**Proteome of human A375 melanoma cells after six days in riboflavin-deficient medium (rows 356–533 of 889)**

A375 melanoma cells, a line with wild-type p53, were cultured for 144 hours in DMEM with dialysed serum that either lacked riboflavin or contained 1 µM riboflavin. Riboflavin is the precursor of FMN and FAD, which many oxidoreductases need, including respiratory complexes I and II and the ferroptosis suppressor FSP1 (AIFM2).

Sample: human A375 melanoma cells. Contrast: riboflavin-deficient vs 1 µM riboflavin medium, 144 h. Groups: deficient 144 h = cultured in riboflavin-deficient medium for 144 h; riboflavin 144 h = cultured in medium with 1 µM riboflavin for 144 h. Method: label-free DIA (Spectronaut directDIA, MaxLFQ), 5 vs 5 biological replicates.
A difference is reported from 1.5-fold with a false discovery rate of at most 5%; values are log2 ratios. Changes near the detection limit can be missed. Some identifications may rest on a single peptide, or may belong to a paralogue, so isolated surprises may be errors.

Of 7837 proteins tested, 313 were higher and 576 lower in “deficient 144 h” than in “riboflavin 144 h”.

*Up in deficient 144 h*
• TIGAR  +0.8, 5/5 agree
• LCP1  +0.8, 5/5 agree
• RNF10  +0.8, 5/5 agree
• H4C1  +0.8, 5/5 agree
• TBX3  +0.8, 5/5 agree
• PDE4D  +0.8, 5/5 agree
• FAT1  +0.8, 5/5 agree
• HK2  +0.8, 5/5 agree
• TMEM35B  +0.8, 4/4 agree
• FHL2  +0.8, 5/5 agree
• TLR3  +0.8, 5/5 agree
• APOL2  +0.8, 5/5 agree
• DNAJB4  +0.8, 5/5 agree
• SLC41A3  +0.8, 5/5 agree
• TIMM17A  +0.8, 5/5 agree
• RPS20  +0.8, 5/5 agree
• UPP1  +0.8, 5/5 agree
• VLDLR  +0.8, 5/5 agree
• PAFAH2  +0.8, 5/5 agree
• CCND1  +0.8, 5/5 agree
• RPS17  +0.8, 5/5 agree
• TMEM68  +0.8, 5/5 agree
• RNF170  +0.8, 5/5 agree
• CNTNAP4  +0.8, 5/5 agree
• COX15  +0.8, 5/5 agree
• CEBPZOS  +0.8, 5/5 agree
• TNFRSF10A  +0.8, 5/5 agree
• RAP2B  +0.8, 5/5 agree
• RPS18  +0.8, 5/5 agree
• GSTM3  +0.8, 5/5 agree
• CAV2  +0.8, 5/5 agree
• RPL18  +0.8, 5/5 agree
• ENDOD1  +0.8, 5/5 agree
• ATP13A2  +0.8, 5/5 agree
• SLC35D2  +0.8, 5/5 agree
• RPS2  +0.8, 5/5 agree
• PROSER2  +0.8, 5/5 agree
• KDM3A  +0.7, 5/5 agree
• ZCCHC7  +0.7, 5/5 agree
• PGS1  +0.7, 5/5 agree
• ZFYVE27  +0.7, 5/5 agree
• DHRS7  +0.7, 5/5 agree
• RPL5  +0.7, 5/5 agree
• ABCB6  +0.7, 5/5 agree
• MFSD9  +0.7, 3/3 agree
• TMEM161A  +0.7, 5/5 agree
• AKAP1  +0.7, 5/5 agree
• BLVRB  +0.7, 5/5 agree
• TMEM245  +0.7, 5/5 agree
• SERPINB8  +0.7, 5/5 agree
• GAGE2B/GAGE13/GAGE2A/…  +0.7, 5/5 agree
• SMIM26  +0.7, 4/4 agree
• RPLP0  +0.7, 5/5 agree
• MT-ND4  +0.7, 5/5 agree
• ZBTB7B  +0.7, 5/5 agree
• PARS2  +0.7, 5/5 agree
• GPR39  +0.7, 5/5 agree
• ARID3A  +0.7, 5/5 agree
• FOSB  +0.7, 5/5 agree
• SURF1  +0.7, 5/5 agree
• LONP2  +0.7, 5/5 agree
• PLXNB2  +0.7, 5/5 agree
• PAK1IP1  +0.7, 5/5 agree
• RPL30  +0.7, 5/5 agree
• TICAM1  +0.7, 4/4 agree
• VMA12  +0.7, 5/5 agree
• RNF121  +0.7, 5/5 agree
• IRS2  +0.7, 5/5 agree
• TBL2  +0.7, 5/5 agree
• NCEH1  +0.7, 5/5 agree
• PHLDB3  +0.7, 5/5 agree
• NPM3  +0.7, 5/5 agree
• TMEM63A  +0.7, 5/5 agree
• MICALL1  +0.7, 5/5 agree
• ACTBL2  +0.7, 5/5 agree
• GRAMD1A  +0.7, 5/5 agree
• CUTA  +0.7, 4/4 agree
• MVP  +0.7, 5/5 agree
• RPS15  +0.7, 5/5 agree
• RPS16  +0.7, 5/5 agree
• CHPT1  +0.7, 5/5 agree
• PITHD1  +0.7, 5/5 agree
• TMEM101  +0.7, 5/5 agree
• SLC6A8  +0.7, 5/5 agree
• AEN  +0.7, 4/4 agree
• ARHGEF18  +0.7, 3/3 agree
• LPXN  +0.7, 5/5 agree
• RASAL2  +0.7, 5/5 agree
• LARP1  +0.7, 5/5 agree

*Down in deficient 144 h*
• COL5A2  -1.2, 5/5 agree
• TTC12  -1.2, 4/4 agree
• FANCI  -1.2, 5/5 agree
• RAD54B  -1.2, 2/2 agree
• CENPH  -1.2, 5/5 agree
• FANCA  -1.2, 4/4 agree
• ZNF593  -1.2, 5/5 agree
• QSOX2  -1.2, 5/5 agree
• ATAD5  -1.2, 5/5 agree
• AURKA  -1.2, 2/2 agree
• CDC7  -1.2, 2/2 agree
• GNL3L  -1.2, 5/5 agree
• FDFT1  -1.2, 5/5 agree
• AFAP1L2  -1.2, 5/5 agree
• POLR3C  -1.2, 5/5 agree
• GXYLT2  -1.2, 4/4 agree
• IL1RAP  -1.2, 4/4 agree
• COX19  -1.2, 4/4 agree
• KANK2  -1.1, 5/5 agree
• UBE2C  -1.1, 3/3 agree
• CHCHD7  -1.1, 4/4 agree
• VAT1L  -1.1, 4/4 agree
• CKAP2L  -1.1, 2/2 agree
• ATAD2  -1.1, 5/5 agree
• TPPP3  -1.1, 5/5 agree
• IDI1  -1.1, 5/5 agree
• CYB5A  -1.1, 5/5 agree
• MAF1  -1.1, 5/5 agree
• DPH2  -1.1, 5/5 agree
• EPHA3  -1.1, 5/5 agree
• NDUFA8  -1.1, 5/5 agree
• ITGA1  -1.1, 5/5 agree
• CYC1  -1.1, 5/5 agree
• SKP2  -1.1, 4/4 agree
• HAPLN1  -1.1, 5/5 agree
• KGD4  -1.0, 5/5 agree
• SLBP  -1.0, 5/5 agree
• WIPF1  -1.0, 5/5 agree
• SYNE2  -1.0, 5/5 agree
• CENPQ  -1.0, 4/4 agree
• FBXL6  -1.0, 4/4 agree
• GNAS  -1.0, 5/5 agree
• TEX30  -1.0, 4/4 agree
• SDHC  -1.0, 5/5 agree
• TSPAN3  -1.0, 4/4 agree
• MRFAP1L2  -1.0, 5/5 agree
• CCDC106  -1.0, 5/5 agree
• COQ8B  -1.0, 5/5 agree
• SHPRH  -1.0, 5/5 agree
• RNF138  -1.0, 5/5 agree
• SDHD  -1.0, 2/2 agree
• FANCD2  -1.0, 5/5 agree
• MTRR  -1.0, 5/5 agree
• ADGRA3  -1.0, 2/2 agree
• LOXL4  -1.0, 5/5 agree
• POR  -1.0, 5/5 agree
• TRDMT1  -1.0, 4/4 agree
• MSMO1  -1.0, 5/5 agree
• POLA1  -1.0, 5/5 agree
• NDE1  -1.0, 5/5 agree
• KIRREL1  -1.0, 5/5 agree
• ANTXR1  -1.0, 5/5 agree
• ZNF580  -1.0, 4/4 agree
• DHCR7  -1.0, 5/5 agree
• C2orf49  -1.0, 5/5 agree
• ITGA4  -1.0, 5/5 agree
• SDHAF2  -1.0, 2/2 agree
• HSPG2  -1.0, 4/4 agree
• CENPU  -1.0, 5/5 agree
• PXYLP1  -1.0, 5/5 agree
• COX17  -1.0, 5/5 agree
• RIF1  -1.0, 5/5 agree
• GBP2  -1.0, 5/5 agree
• PBK  -1.0, 5/5 agree
• ZNF146  -1.0, 3/3 agree
• KIF4A  -1.0, 5/5 agree
• ACSS2  -1.0, 5/5 agree
• CCDC85B  -0.9, 5/5 agree
• CDC42EP1  -0.9, 3/3 agree
• EEF2K  -0.9, 5/5 agree
• LMO4  -0.9, 4/4 agree
• FABP7  -0.9, 5/5 agree
• DHODH  -0.9, 5/5 agree
• GINS4  -0.9, 3/3 agree
• RXRG  -0.9, 2/2 agree
• ESPL1  -0.9, 5/5 agree
• HIVEP3  -0.9, 3/3 agree
• ZNF189  -0.9, 3/3 agree
• FYTTD1  -0.9, 5/5 agree